Title: A0A5F4CSD5 Ig-like domain-containing protein in Canis lupus

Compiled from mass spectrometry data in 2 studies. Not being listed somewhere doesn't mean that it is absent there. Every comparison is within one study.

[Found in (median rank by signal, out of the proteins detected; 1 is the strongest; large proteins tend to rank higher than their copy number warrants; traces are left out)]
cerebrospinal fluid  #110 of 1000 (1 study)

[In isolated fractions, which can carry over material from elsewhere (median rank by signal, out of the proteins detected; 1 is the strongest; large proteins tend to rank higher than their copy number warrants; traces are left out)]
blood serum, depleted of abundant proteins  #59 of 370 (1 study)
cerebrospinal fluid, SEC fraction 4  #170 of 1100 (1 study)
cerebrospinal fluid, depleted of abundant proteins  #240 of 1100 (1 study)
cerebrospinal fluid, extracellular vesicles  #350 of 1300 (1 study)

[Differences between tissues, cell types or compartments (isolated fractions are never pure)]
SEC fraction 3 (EV-enriched) vs intact CSF — pooled cerebrospinal fluid from dogs — 6.1× lower (n=3)